# Oryza sativa Probable NADH kinase (Os09g0345700) [Q6EQG2]

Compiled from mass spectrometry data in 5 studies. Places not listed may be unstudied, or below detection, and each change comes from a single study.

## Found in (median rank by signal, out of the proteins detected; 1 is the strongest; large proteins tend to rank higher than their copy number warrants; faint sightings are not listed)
- leaf (Oryza sativa with Magnaporthe oryzae) — rank 1200 of 2300 (1 study)
- seedling — rank 2700 of 4200 (1 study)
- leaf — rank 3700 of 6800 (4 studies, 1200 to 5300)

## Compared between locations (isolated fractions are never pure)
- seed vs leaf — Oryza sativa — 1.8× lower (n=3)